Wild-type Bacillus subtilis proteome after 60 minutes at 54 °C compared with before heat shock

Wild-type Bacillus subtilis grown in LB at 37 °C to exponential phase was shifted to 54 °C for one hour, and its whole-cell proteome was compared with that before the shift. Severe heat stress induces chaperones and proteases and is thought to lower the cell's investment in ribosomes.

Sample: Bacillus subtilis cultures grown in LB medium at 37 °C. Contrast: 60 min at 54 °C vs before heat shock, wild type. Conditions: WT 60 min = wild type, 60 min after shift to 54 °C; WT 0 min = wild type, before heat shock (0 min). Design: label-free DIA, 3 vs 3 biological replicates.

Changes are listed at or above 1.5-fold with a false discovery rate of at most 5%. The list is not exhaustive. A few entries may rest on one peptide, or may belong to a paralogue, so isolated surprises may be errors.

Of 2099 proteins tested, 266 were higher and 143 lower in “WT 60 min” than in “WT 0 min”.

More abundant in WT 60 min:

| Gene name | Name | Fold change | Same direction in |
| --- | --- | --- | --- |
| gapB | Glyceraldehyde-3-phosphate dehydrogenase 2 | 34× | 3/3 |
| gsiB | Glucose starvation-inducible protein B | 33× | 3/3 |
| ysnF | Stress response protein YsnF | 25× | 2/2 |
| spoVS | Stage V sporulation protein S | 23× | 3/3 |
| yvkB | Uncharacterized HTH-type transcriptional regulator YvkB | 20× | 3/3 |
| groES | Co-chaperonin GroES | 18× | 3/3 |
| yflT | General stress protein 17M | 16× | 3/3 |
| bacD | Alanine--anticapsin ligase | 15× | 3/3 |
| ydaD | General stress protein 39 | 13× | 3/3 |
| htpG | Chaperone protein HtpG | 12× | 3/3 |
| mcsA | Protein-arginine kinase activator protein | 12× | 3/3 |
| yfkI | Uncharacterized protein YfkI | 11× | 3/3 |
| ywqD | Tyrosine-protein kinase YwqD | 11× | 3/3 |
| csbD | Stress response protein CsbD | 10× | 3/3 |
| yoeA | Probable multidrug resistance protein YoeA | 8.8× | 2/2 |
| ydhK | Uncharacterized protein YdhK | 8.6× | 3/3 |
| dps | General stress protein 20U | 8.5× | 3/3 |
| groEL | Chaperonin GroEL | 8.3× | 3/3 |
| ybyB | Uncharacterized protein YbyB | 7.7× | 3/3 |
| ydaE | Probable D-lyxose ketol-isomerase | 7.6× | 3/3 |
| odhB | Dihydrolipoyllysine-residue succinyltransferase component of 2-oxoglutarate dehydrogenase complex | 7.6× | 3/3 |
| iolW | scyllo-inositol 2-dehydrogenase (NADP(+)) IolW | 7.4× | 3/3 |
| yjgD | Uncharacterized protein YjgD | 7.4× | 3/3 |
| yhxD | Uncharacterized oxidoreductase YhxD | 7.3× | 3/3 |
| ydaP | Putative thiamine pyrophosphate-containing protein YdaP | 7.2× | 3/3 |
| malS | NAD-dependent malic enzyme 3 | 7.2× | 3/3 |
| ctc | General stress protein Ctc | 6.9× | 3/3 |
| clpP | ATP-dependent Clp protease proteolytic subunit | 6.9× | 3/3 |
| cadA | Cadmium, zinc and cobalt-transporting ATPase | 6.6× | 3/3 |
| ykoM | Uncharacterized HTH-type transcriptional regulator YkoM | 6.3× | 3/3 |
| yxbG | Uncharacterized oxidoreductase YxbG | 6.3× | 3/3 |
| glvA | Maltose-6'-phosphate glucosidase | 6× | 3/3 |
| pckA | Phosphoenolpyruvate carboxykinase (ATP) | 6× | 3/3 |
| sat | Sulfate adenylyltransferase | 5.9× | 3/3 |
| ytxH | Uncharacterized protein YtxH | 5.6× | 3/3 |
| mcsB | Protein-arginine kinase | 5.4× | 3/3 |
| ydaG | General stress protein 26 | 5.4× | 3/3 |
| ypiB | UPF0302 protein YpiB | 5.4× | 3/3 |
| odhA | 2-oxoglutarate dehydrogenase E1 component | 5.4× | 3/3 |
| yktB | UPF0637 protein YktB | 5.3× | 3/3 |
| hmoB | Heme-degrading monooxygenase HmoB | 5.2× | 3/3 |
| yyzH | Uncharacterized membrane protein YyzH | 5.2× | 3/3 |
| sucD | Succinate--CoA ligase [ADP-forming] subunit alpha | 5.2× | 3/3 |
| yrhP | Uncharacterized membrane protein YrhP | 5× | 3/3 |
| ywzC | UPF0741 protein YwzC | 4.9× | 3/3 |
| ykvZ | Uncharacterized HTH-type transcriptional regulator YkvZ | 4.9× | 3/3 |
| yvrE | Putative sugar lactone lactonase YvrE | 4.8× | 3/3 |
| rpmE2 | Large ribosomal subunit protein bL31B | 4.7× | 3/3 |
| yncC | Putative metabolite transport protein YncC | 4.7× | 3/3 |
| mdh | Malate dehydrogenase | 4.5× | 3/3 |
| clpC | Negative regulator of genetic competence ClpC/MecB | 4.5× | 3/3 |
| srfAA | Surfactin synthase subunit 1 | 4.4× | 3/3 |
| buk | Probable butyrate kinase | 4.3× | 3/3 |
| cysK | Cysteine synthase | 4.3× | 3/3 |
| icd | Isocitrate dehydrogenase [NADP] | 4.3× | 3/3 |
| mobA | Probable molybdenum cofactor guanylyltransferase | 4.3× | 3/3 |
| rplI | Large ribosomal subunit protein bL9 | 4.1× | 3/3 |
| gpsB | Cell cycle protein GpsB | 4× | 3/3 |
| sodA | Superoxide dismutase [Mn] | 4× | 3/3 |
| sdhA | Succinate dehydrogenase flavoprotein subunit | 4× | 3/3 |
| kduI | 4-deoxy-L-threo-5-hexosulose-uronate ketol-isomerase | 4× | 3/3 |
| nrgB | Nitrogen regulatory PII-like protein | 4× | 3/3 |
| ycdF | Glucose 1-dehydrogenase 2 | 3.9× | 3/3 |
| tpx | Thiol peroxidase | 3.8× | 3/3 |
| yfkM | General stress protein 18 | 3.8× | 3/3 |
| yvgN | Glyoxal reductase | 3.8× | 3/3 |
| yjgC | Probable oxidoreductase YjgC | 3.8× | 3/3 |
| ylbP | Uncharacterized N-acetyltransferase YlbP | 3.7× | 3/3 |
| xylA | Xylose isomerase | 3.7× | 3/3 |
| salA | Iron-sulfur cluster carrier protein | 3.7× | 3/3 |
| sucC | Succinate--CoA ligase [ADP-forming] subunit beta | 3.6× | 3/3 |
| ganS | Galactooligosaccharide-binding protein | 3.6× | 3/3 |
| dctA | C4-dicarboxylate transport protein | 3.6× | 3/3 |
| citB | Aconitate hydratase A | 3.6× | 3/3 |
| yjoA | Uncharacterized protein YjoA | 3.6× | 3/3 |
| yclP | Petrobactin import ATP-binding protein YclP | 3.6× | 3/3 |
| ypjQ | Uncharacterized protein YpjQ | 3.5× | 3/3 |
| putR | Proline-responsive transcriptional activator PutR | 3.5× | 3/3 |
| yokE | SPbeta prophage-derived uncharacterized protein YokE | 3.5× | 3/3 |
| bfmBC | Dihydrolipoyl dehydrogenase | 3.5× | 3/3 |
| lutB | Lactate utilization protein B | 3.4× | 3/3 |
| sdhB | Succinate dehydrogenase iron-sulfur subunit | 3.4× | 3/3 |
| spoVG | Putative septation protein SpoVG | 3.3× | 3/3 |
| yopJ | SPbeta prophage-derived uncharacterized protein YopJ | 3.3× | 2/2 |
| yutJ | NADH dehydrogenase-like protein YutJ | 3.3× | 3/3 |
| cspR | Putative tRNA (cytidine(34)-2'-O)-methyltransferase | 3.3× | 3/3 |
| lytE | Probable peptidoglycan endopeptidase LytE | 3.2× | 3/3 |
| yhcX | Probable hydrolase YhcX | 3.2× | 3/3 |
| yqiS | Probable phosphate butyryltransferase | 3.2× | 3/3 |
| yqeY | Uncharacterized protein YqeY | 3.2× | 3/3 |
| ald | Alanine dehydrogenase | 3.2× | 3/3 |
| rbsK | Ribokinase | 3.2× | 3/3 |
| srfAC | Surfactin synthase subunit 3 | 3.2× | 3/3 |
| yfmP | HTH-type transcriptional regulator YfmP | 3.1× | 3/3 |
| citZ | Citrate synthase 2 | 3.1× | 3/3 |
| yumB | NADH dehydrogenase-like protein YumB | 3.1× | 3/3 |
| galT | Galactose-1-phosphate uridylyltransferase | 3.1× | 3/3 |
| tdh | L-threonine 3-dehydrogenase | 3.1× | 3/3 |
| yqgA | Cell wall-binding protein YqgA | 3.1× | 3/3 |
| yqaE | Uncharacterized HTH-type transcriptional regulator YqaE | 3.1× | 3/3 |
| yrbE | Uncharacterized oxidoreductase YrbE | 3× | 3/3 |
| darA | Cyclic di-AMP receptor A | 3× | 3/3 |
| rbsB | Ribose import binding protein RbsB | 3× | 3/3 |
| htrA | Serine protease Do-like HtrA | 3× | 3/3 |
| cwlS | D-gamma-glutamyl-meso-diaminopimelic acid endopeptidase CwlS | 3× | 3/3 |
| sinR | HTH-type transcriptional regulator SinR | 3× | 3/3 |
| mreBH | Cell shape-determining protein MreBH | 3× | 3/3 |
| yjcH | Uncharacterized protein YjcH | 2.9× | 3/3 |
| ykwC | Uncharacterized oxidoreductase YkwC | 2.9× | 3/3 |
| fliH | Probable flagellar assembly protein FliH | 2.9× | 3/3 |
| xre | HTH-type transcriptional regulator Xre | 2.9× | 3/3 |
| msrA | Peptide methionine sulfoxide reductase MsrA | 2.9× | 3/3 |
| fer | Ferredoxin | 2.8× | 2/2 |
| ypfD | Small ribosomal subunit protein bS1 homolog | 2.8× | 3/3 |
| dnaK | Chaperone protein DnaK | 2.8× | 3/3 |
| yukC | ESX secretion system protein YukC | 2.8× | 3/3 |
| yvyD | Ribosome hibernation promotion factor | 2.7× | 3/3 |
| yhxA | Uncharacterized aminotransferase YhxA | 2.7× | 3/3 |
| yobT | Uncharacterized protein YobT | 2.7× | 3/3 |
| ywlG | UPF0340 protein YwlG | 2.7× | 3/3 |
| gcvT | Aminomethyltransferase | 2.6× | 3/3 |
| sigD | RNA polymerase sigma-D factor | 2.6× | 3/3 |
| yhfK | Uncharacterized sugar epimerase YhfK | 2.6× | 3/3 |
| ywrF | Uncharacterized protein YwrF | 2.5× | 3/3 |
| secY | Protein translocase subunit SecY | 2.5× | 3/3 |
| rpe | Ribulose-phosphate 3-epimerase | 2.5× | 3/3 |
| yhdN | Aldo-keto reductase YhdN | 2.5× | 3/3 |
| ysnA | dITP/XTP pyrophosphatase | 2.5× | 3/3 |
| frr | Ribosome-recycling factor | 2.5× | 3/3 |
| serA | D-3-phosphoglycerate dehydrogenase | 2.5× | 3/3 |
| nin | DNA-entry nuclease inhibitor | 2.5× | 3/3 |
| yraA | Putative cysteine protease YraA | 2.5× | 3/3 |
| yvcT | Probable 2-ketogluconate reductase | 2.4× | 3/3 |
| rsbV | Anti-sigma-B factor antagonist | 2.4× | 3/3 |
| yqiI | Uncharacterized protein YqiI | 2.4× | 3/3 |
| nagP | PTS system N-acetylglucosamine-specific EIICB component | 2.4× | 3/3 |
| yxiE | Universal stress protein YxiE | 2.4× | 3/3 |
| sigB | RNA polymerase sigma-B factor | 2.4× | 3/3 |
| ndk | Nucleoside diphosphate kinase | 2.4× | 3/3 |
| yqkF | Uncharacterized oxidoreductase YqkF | 2.4× | 3/3 |
| iolS | Aldo-keto reductase IolS | 2.4× | 3/3 |
| tal | Transaldolase | 2.4× | 3/3 |
| menC | o-succinylbenzoate synthase | 2.3× | 3/3 |
| rbsA | Ribose import ATP-binding protein RbsA | 2.3× | 3/3 |
| nadK2 | NAD kinase 2 | 2.3× | 3/3 |
| gmuD | 6-phospho-beta-glucosidase GmuD | 2.3× | 3/3 |
| msrB | Peptide methionine sulfoxide reductase MsrB | 2.3× | 3/3 |
| namA | NADPH dehydrogenase | 2.3× | 3/3 |
| lutC | Lactate utilization protein C | 2.3× | 3/3 |
| lutA | Lactate utilization protein A | 2.3× | 3/3 |
| mgsA | Methylglyoxal synthase | 2.3× | 3/3 |
| yjbC | Putative acetyltransferase YjbC | 2.2× | 3/3 |
| bdhA | (R,R)-butanediol dehydrogenase | 2.2× | 3/3 |
| hepT | Heptaprenyl diphosphate synthase component 2 | 2.2× | 3/3 |
| murQ | N-acetylmuramic acid 6-phosphate etherase | 2.2× | 3/3 |
| ytoQ | Uncharacterized protein YtoQ | 2.1× | 3/3 |
| yqiT | Leucine dehydrogenase | 2.1× | 3/3 |
| yqiG | Probable NADH-dependent flavin oxidoreductase YqiG | 2.1× | 3/3 |
| purH | Bifunctional purine biosynthesis protein PurH | 2.1× | 3/3 |
| yvcA | Putative lipoprotein YvcA | 2.1× | 3/3 |
| iolG | Inositol 2-dehydrogenase/D-chiro-inositol 3-dehydrogenase | 2.1× | 3/3 |
| gcvPB | Probable glycine dehydrogenase (decarboxylating) subunit 2 | 2.1× | 3/3 |
| purD | Phosphoribosylamine--glycine ligase | 2.1× | 3/3 |
| dapX | Probable N-acetyl-LL-diaminopimelate aminotransferase | 2.1× | 3/3 |
| metAA | Homoserine O-acetyltransferase | 2.1× | 3/3 |
| serC | Phosphoserine aminotransferase | 2× | 3/3 |
| pgi | Glucose-6-phosphate isomerase | 2× | 3/3 |
| sirB | Sirohydrochlorin ferrochelatase | 2× | 3/3 |
| yvcJ | Nucleotide-binding protein YvcJ | 2× | 3/3 |
| clpE | ATP-dependent Clp protease ATP-binding subunit ClpE | 2× | 3/3 |
| srfAB | Surfactin synthase subunit 2 | 2× | 3/3 |
| pgl | 6-phosphogluconolactonase | 2× | 3/3 |
| gpmI | 2,3-bisphosphoglycerate-independent phosphoglycerate mutase | 2× | 3/3 |
| htpX | Protease HtpX homolog | 2× | 3/3 |
| bfmBAB | 2-oxoisovalerate dehydrogenase subunit beta | 2× | 3/3 |
| cypB | Bifunctional cytochrome P450/NADPH--P450 reductase 2 | 2× | 3/3 |
| ykvY | Putative dipeptidase YkvY | 1.9× | 3/3 |
| mtrB | Transcription attenuation protein MtrB | 1.9× | 3/3 |
| yugJ | Probable NADH-dependent butanol dehydrogenase 1 | 1.9× | 3/3 |
| ywlC | Threonylcarbamoyl-AMP synthase | 1.9× | 3/3 |
| gtaB | UTP--glucose-1-phosphate uridylyltransferase | 1.9× | 3/3 |
| nadE | NH(3)-dependent NAD(+) synthetase | 1.9× | 3/3 |
| panB | 3-methyl-2-oxobutanoate hydroxymethyltransferase | 1.9× | 3/3 |
| ytxG | UPF0478 protein YtxG | 1.9× | 3/3 |
| luxS | S-ribosylhomocysteine lyase | 1.9× | 3/3 |
| sigH | RNA polymerase sigma-H factor | 1.9× | 3/3 |
| glpX | Fructose-1,6-bisphosphatase class 2 | 1.8× | 3/3 |
| ydbM | Putative acyl-CoA dehydrogenase YdbM | 1.8× | 3/3 |
| hrcA | Heat-inducible transcription repressor HrcA | 1.8× | 3/3 |
| rpsO | Small ribosomal subunit protein uS15 | 1.8× | 3/3 |
| remA | Extracellular matrix regulatory protein A | 1.8× | 3/3 |
| hit | Protein hit | 1.8× | 3/3 |
| feuA | Iron-uptake system-binding protein | 1.8× | 3/3 |
| pyc | Pyruvate carboxylase | 1.7× | 3/3 |
| pdp | Pyrimidine-nucleoside phosphorylase | 1.7× | 3/3 |
| aroA | Protein AroA(G) | 1.7× | 3/3 |
| ftsZ | Cell division protein FtsZ | 1.7× | 3/3 |
| spo0J | Stage 0 sporulation protein J | 1.7× | 3/3 |
| gabD | Succinate-semialdehyde dehydrogenase [NADP(+)] | 1.6× | 3/3 |
| ftsA | Cell division protein FtsA | 1.6× | 3/3 |
| ygaF | Peroxiredoxin Bcp | 1.6× | 3/3 |
| tkt | Transketolase | 1.6× | 3/3 |
| punA | Purine nucleoside phosphorylase 1 | 1.6× | 3/3 |
| minD | Septum site-determining protein MinD | 1.5× | 3/3 |

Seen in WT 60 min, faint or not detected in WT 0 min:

| Symbol | Name | Replicates detected |
| --- | --- | --- |
| yhdF | Uncharacterized oxidoreductase YhdF | 3/3 |
| ydhI | Uncharacterized protein YdhI | 3/3 |
| yxlJ | Putative 3-methyladenine DNA glycosylase | 3/3 |
| yqhB | UPF0053 protein YqhB | 3/3 |
| acyP | Acylphosphatase | 3/3 |
| xkdK | Phage-like element PBSX protein XkdK | 3/3 |
| iscS2 | Putative cysteine desulfurase IscS 2 | 3/3 |
| yvjA | UPF0750 membrane protein YvjA | 3/3 |
| ykuK | Uncharacterized protein YkuK | 3/3 |
| chaA | Ca(2+)/H(+) antiporter ChaA | 3/3 |
| acoR | Acetoin dehydrogenase operon transcriptional activator AcoR | 3/3 |
| yflH | Uncharacterized protein YflH | 3/3 |
| yoxC | Uncharacterized protein YoxC | 3/3 |
| pksR | Polyketide synthase PksR | 3/3 |
| prpE | Bis(5'-nucleosyl)-tetraphosphatase PrpE [asymmetrical] | 3/3 |
| xkdM | Phage-like element PBSX protein XkdM | 3/3 |
| int | ICEBs1 integrase | 3/3 |
| yybO | Uncharacterized transporter YybO | 3/3 |
| ydjP | AB hydrolase superfamily protein YdjP | 3/3 |
| yyaQ | Uncharacterized protein YyaQ | 3/3 |
| cdd | Cytidine deaminase | 3/3 |
| yqjY | Uncharacterized protein YqjY | 3/3 |
| cymR | HTH-type transcriptional regulator CymR | 3/3 |
| spxH | ClpXP adapter protein SpxH | 3/3 |
| hutP | Hut operon positive regulatory protein | 3/3 |
| malK | Sensor histidine kinase MalK | 3/3 |
| bacB | H2HPP isomerase | 3/3 |
| rocE | Amino-acid permease RocE | 3/3 |
| yesF | Uncharacterized oxidoreductase YesF | 3/3 |
| yrzS | Uncharacterized membrane protein YrzS | 3/3 |
| yozC | Uncharacterized protein YozC | 3/3 |
| ymzA | Uncharacterized protein YmzA | 3/3 |
| thiN | Thiamine pyrophosphokinase | 3/3 |
| rsfA | Prespore-specific transcriptional regulator RsfA | 3/3 |
| xepA | Phage-like element PBSX protein XepA | 3/3 |
| amyE | Alpha-amylase | 3/3 |
| gmuF | Probable mannose-6-phosphate isomerase GmuF | 3/3 |
| ytzB | Uncharacterized protein YtzB | 3/3 |
| yhcM | Uncharacterized protein YhcM | 3/3 |
| fadG | Uncharacterized protein FadG | 3/3 |
| nnrD | ADP-dependent (S)-NAD(P)H-hydrate dehydratase | 3/3 |
| bsdA | HTH-type transcriptional regulator BsdA | 3/3 |
| yfkH | Putative ribonuclease-like protein YfkH | 3/3 |
| yfiH | Uncharacterized protein YfiH | 3/3 |
| dnaD | Replicative helicase loading/DNA remodeling protein DnaD | 3/3 |
| yfjD | Uncharacterized lipoprotein YfjD | 3/3 |
| ntdB | Kanosamine-6-phosphate phosphatase | 3/3 |
| ybbH | Uncharacterized HTH-type transcriptional regulator YbbH | 3/3 |
| ymcC | Uncharacterized membrane protein YmcC | 3/3 |
| yncM | Uncharacterized protein YncM | 3/3 |
| ytzE | Uncharacterized HTH-type transcriptional regulator YtzE | 3/3 |
| fliW | Flagellar assembly factor FliW | 3/3 |
| yopK | SPbeta prophage-derived uncharacterized protein YopK | 3/3 |
| yfmE | Fe(3+)-citrate import system permease protein YfmE | 3/3 |
| flgC | Flagellar basal-body rod protein FlgC | 3/3 |
| yesR | Unsaturated rhamnogalacturonyl hydrolase YesR | 3/3 |
| yobL | Toxin YobL | 3/3 |
| mhqO | Putative ring-cleaving dioxygenase MhqO | 3/3 |
| czcO | Uncharacterized oxidoreductase CzcO | 3/3 |
| gudD | Probable glucarate dehydratase | 3/3 |
| mobB | Probable molybdopterin-guanine dinucleotide biosynthesis adapter protein | 3/3 |
| yjcP | Uncharacterized protein YjcP | 3/3 |

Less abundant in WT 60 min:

| Symbol | Protein name | Fold change | Same direction in |
| --- | --- | --- | --- |
| yjcD | Putative ATP-dependent DNA helicase YjcD | 10× | 2/2 |
| bglP | PTS system beta-glucoside-specific EIIBCA component | 8.2× | 2/2 |
| ypkP | Uncharacterized protein YpkP | 8.1× | 2/2 |
| ybaR | Putative sulfate transporter YbaR | 7.9× | 2/2 |
| yjlB | Uncharacterized protein YjlB | 7.6× | 2/2 |
| ypcP | 5'-3' exonuclease | 7.3× | 2/2 |
| yfmQ | Uncharacterized protein YfmQ | 7.2× | 3/3 |
| ydeS | Uncharacterized HTH-type transcriptional regulator YdeS | 6.3× | 3/3 |
| ggaB | Minor teichoic acid biosynthesis protein GgaB | 6.1× | 2/2 |
| yurQ | Uncharacterized protein YurQ | 6.1× | 3/3 |
| yvgJ | Lipoteichoic acid synthase-like YvgJ | 6.1× | 2/2 |
| ydjG | Uncharacterized protein YdjG | 5.9× | 3/3 |
| katA | Vegetative catalase | 5.8× | 3/3 |
| trhO | tRNA uridine(34) hydroxylase | 5.5× | 3/3 |
| ydiP | Type II methyltransferase M2.BsuMI | 5× | 3/3 |
| rpoY | DNA-directed RNA polymerase subunit epsilon | 4.8× | 3/3 |
| cspB | Cold shock protein CspB | 4.5× | 3/3 |
| yccF | Uncharacterized protein YccF | 4.5× | 3/3 |
| nadD | Nicotinate-nucleotide adenylyltransferase | 4.3× | 3/3 |
| recQ | ATP-dependent DNA helicase RecQ | 4.2× | 3/3 |
| yopS | SPbeta prophage-derived uncharacterized HTH-type transcriptional regulator YopS | 4.2× | 3/3 |
| dppE | Dipeptide-binding protein DppE | 4.1× | 3/3 |
| appD | Oligopeptide transport ATP-binding protein AppD | 4.1× | 3/3 |
| ltaS2 | Lipoteichoic acid synthase 2 | 4.1× | 3/3 |
| hxlR | HTH-type transcriptional activator HxlR | 4× | 2/2 |
| fabHB | Beta-ketoacyl-[acyl-carrier-protein] synthase III 2 | 3.9× | 3/3 |
| bipA | Large ribosomal subunit assembly factor BipA | 3.8× | 3/3 |
| thrZ | Threonine--tRNA ligase 2 | 3.8× | 3/3 |
| speH | S-adenosylmethionine decarboxylase proenzyme | 3.8× | 2/2 |
| ywnC | Uncharacterized protein YwnC | 3.8× | 3/3 |
| yjoB | Uncharacterized ATPase YjoB | 3.8× | 3/3 |
| spx | Global transcriptional regulator Spx | 3.8× | 3/3 |
| artP | Arginine-binding extracellular protein ArtP | 3.7× | 3/3 |
| khpB | RNA-binding protein KhpB | 3.7× | 3/3 |
| yutK | Uncharacterized transporter YutK | 3.7× | 3/3 |
| ccrZ | Cell cycle regulator CcrZ | 3.7× | 2/2 |
| hutI | Imidazolonepropionase | 3.7× | 3/3 |
| yycR | Glutathione-independent formaldehyde dehydrogenase | 3.7× | 3/3 |
| yscB | Uncharacterized protein YscB | 3.4× | 3/3 |
| yitI | Uncharacterized N-acetyltransferase YitI | 3.4× | 3/3 |
| cutR | HTH-type transcriptional repressor CutR | 3.4× | 2/2 |
| ybfF | Uncharacterized protein YbfF | 3.3× | 3/3 |
| hemD | Uroporphyrinogen-III synthase | 3.2× | 3/3 |
| mntB | Manganese transport system ATP-binding protein MntB | 3.1× | 3/3 |
| yyaE | Probable oxidoreductase YyaE | 3.1× | 3/3 |
| proB | Glutamate 5-kinase 1 | 3× | 3/3 |
| yfiT | Putative metal-dependent hydrolase YfiT | 3× | 3/3 |
| dus2 | Probable tRNA-dihydrouridine synthase 2 | 2.9× | 3/3 |
| argF | Ornithine carbamoyltransferase | 2.9× | 3/3 |
| wapI | Immunity protein WapI | 2.8× | 3/3 |
| dbpA | ATP-dependent RNA helicase DbpA | 2.8× | 3/3 |
| speB | Agmatinase | 2.8× | 3/3 |
| dltA | D-alanine--D-alanyl carrier protein ligase | 2.7× | 3/3 |
| hutU | Urocanate hydratase | 2.7× | 3/3 |
| yfmM | Uncharacterized ABC transporter ATP-binding protein YfmM | 2.6× | 3/3 |
| sacA | Sucrose-6-phosphate hydrolase | 2.6× | 3/3 |
| pbuG | Guanine/hypoxanthine permease PbuG | 2.6× | 3/3 |
| argD | Acetylornithine aminotransferase | 2.6× | 3/3 |
| cutJ | Copper transport protein CutJ | 2.6× | 3/3 |
| glpT | Glycerol-3-phosphate transporter | 2.6× | 3/3 |
| cdsA | Phosphatidate cytidylyltransferase | 2.6× | 3/3 |
| comP | Sensor histidine kinase ComP | 2.5× | 3/3 |
| speA | Arginine decarboxylase | 2.5× | 3/3 |
| yorD | SPbeta prophage-derived stress response protein SCP1 | 2.5× | 3/3 |
| hutH | Histidine ammonia-lyase | 2.5× | 3/3 |
| amhX | Amidohydrolase AmhX | 2.5× | 3/3 |
| bmr3 | Multidrug resistance protein 3 | 2.5× | 3/3 |
| obg | GTPase Obg | 2.4× | 3/3 |
| ywgB | Putative HTH-type transcriptional regulator YwgB | 2.4× | 3/3 |
| yvrC | Uncharacterized ABC transporter substrate-binding lipoprotein YvrC | 2.3× | 3/3 |
| ychF | Ribosome-binding ATPase YchF | 2.3× | 3/3 |
| fabHA | Beta-ketoacyl-[acyl-carrier-protein] synthase III 1 | 2.3× | 3/3 |
| ytfP | Uncharacterized protein YtfP | 2.3× | 3/3 |
| glpD | Aerobic glycerol-3-phosphate dehydrogenase | 2.3× | 3/3 |
| dltD | Protein DltD | 2.3× | 3/3 |
| motA | Motility protein A | 2.3× | 3/3 |
| ilvK | Branched-chain-amino-acid aminotransferase 2 | 2.3× | 3/3 |
| yhcH | Uncharacterized ABC transporter ATP-binding protein YhcH | 2.2× | 3/3 |
| opuAA | Glycine betaine transport ATP-binding protein OpuAA | 2.2× | 3/3 |
| yxjI | Uncharacterized protein YxjI | 2.2× | 3/3 |
| nupN | ABC transporter guanosine-binding protein NupN | 2.2× | 3/3 |
| argG | Argininosuccinate synthase | 2.2× | 3/3 |
| rsmB | Probable ribosomal RNA small subunit methyltransferase B | 2.2× | 3/3 |
| nrdF | Ribonucleoside-diphosphate reductase subunit beta | 2.2× | 3/3 |
| ykuJ | Uncharacterized protein YkuJ | 2.2× | 3/3 |
| rpmD | Large ribosomal subunit protein uL30 | 2.2× | 3/3 |
| guaA | GMP synthase [glutamine-hydrolyzing] | 2.1× | 3/3 |
| rlmN | Probable dual-specificity RNA methyltransferase RlmN | 2.1× | 3/3 |
| mtaB | Threonylcarbamoyladenosine tRNA methylthiotransferase MtaB | 2.1× | 3/3 |
| pyrG | CTP synthase | 2.1× | 3/3 |
| rpmA | Large ribosomal subunit protein bL27 | 2.1× | 3/3 |
| ykrK | Uncharacterized protein YkrK | 2.1× | 3/3 |
| putC | 1-pyrroline-5-carboxylate dehydrogenase 2 | 2.1× | 3/3 |
| yitL | Uncharacterized protein YitL | 2× | 3/3 |
| nusG | Transcription termination/antitermination protein NusG | 2× | 3/3 |
| fruK | 1-phosphofructokinase | 2× | 3/3 |
| ptsG | PTS system glucose-specific EIICBA component | 2× | 3/3 |
| ytpR | Putative tRNA-binding protein YtpR | 2× | 3/3 |
| ilvD | Dihydroxy-acid dehydratase | 2× | 3/3 |
| nusA | Transcription termination/antitermination protein NusA | 2× | 3/3 |
| rho | Transcription termination factor Rho | 2× | 3/3 |
| ywhC | Putative zinc metalloprotease YwhC | 2× | 3/3 |
| speE | Polyamine aminopropyltransferase | 2× | 3/3 |
| ispA | Farnesyl diphosphate synthase | 1.9× | 3/3 |
| gmk | Guanylate kinase | 1.9× | 3/3 |
| ypvA | Probable ATP-dependent helicase YpvA | 1.9× | 3/3 |
| yxkC | Uncharacterized protein YxkC | 1.9× | 3/3 |
| rplP | Large ribosomal subunit protein uL16 | 1.9× | 3/3 |
| fabF | 3-oxoacyl-[acyl-carrier-protein] synthase 2 | 1.9× | 3/3 |
| rpsH | Small ribosomal subunit protein uS8 | 1.9× | 3/3 |
| rplS | Large ribosomal subunit protein bL19 | 1.9× | 3/3 |
| cgoX | Coproporphyrinogen III oxidase | 1.9× | 3/3 |
| ymdB | 2',3'-cyclic-nucleotide 2'-phosphodiesterase | 1.9× | 3/3 |
| alr1 | Alanine racemase 1 | 1.9× | 3/3 |
| apt | Adenine phosphoribosyltransferase | 1.9× | 3/3 |
| valS | Valine--tRNA ligase | 1.9× | 3/3 |
| rplE | Large ribosomal subunit protein uL5 | 1.9× | 3/3 |
| codY | Global transcriptional regulator CodY | 1.8× | 3/3 |
| rpsI | Small ribosomal subunit protein uS9 | 1.8× | 3/3 |
| ptsI | Phosphoenolpyruvate-protein phosphotransferase | 1.8× | 3/3 |
| resD | Transcriptional regulatory protein ResD | 1.8× | 3/3 |
| ykpA | Uncharacterized ABC transporter ATP-binding protein YkpA | 1.8× | 3/3 |
| rplW | Large ribosomal subunit protein uL23 | 1.8× | 3/3 |
| udk | Uridine kinase | 1.8× | 3/3 |
| eno | Enolase | 1.8× | 3/3 |
| rplV | Large ribosomal subunit protein uL22 | 1.8× | 3/3 |
| gntZ | 6-phosphogluconate dehydrogenase, NAD(+)-dependent, decarboxylating | 1.8× | 3/3 |
| nrdE | Ribonucleoside-diphosphate reductase subunit alpha | 1.8× | 3/3 |
| yabN | Uncharacterized protein YabN | 1.7× | 3/3 |
| glyQ | Glycine--tRNA ligase alpha subunit | 1.7× | 3/3 |
| rpsG | Small ribosomal subunit protein uS7 | 1.7× | 3/3 |
| rplJ | Large ribosomal subunit protein uL10 | 1.7× | 3/3 |
| fusA | Elongation factor G | 1.7× | 3/3 |
| gatB | Aspartyl/glutamyl-tRNA(Asn/Gln) amidotransferase subunit B | 1.7× | 3/3 |
| serS | Serine--tRNA ligase | 1.7× | 3/3 |
| cshA | DEAD-box ATP-dependent RNA helicase CshA | 1.6× | 3/3 |
| metK | S-adenosylmethionine synthase | 1.6× | 3/3 |
| qoxA | Quinol oxidase subunit 2 | 1.6× | 3/3 |
| rplC | Large ribosomal subunit protein uL3 | 1.6× | 3/3 |
| glyS | Glycine--tRNA ligase beta subunit | 1.6× | 3/3 |
| bglH | Aryl-phospho-beta-D-glucosidase BglH | 1.6× | 3/3 |
| rpsM | Small ribosomal subunit protein uS13 | 1.6× | 3/3 |
| pheT | Phenylalanine--tRNA ligase beta subunit | 1.5× | 3/3 |

Chaperones, Clp protease subunits and SigB-dependent general stress proteins remain strongly elevated after an hour. The gluconeogenic glyceraldehyde-3-phosphate dehydrogenase GapB and the ribosome hibernation promotion factor YvyD also rise. Ribosomal proteins as a group shift modestly downward.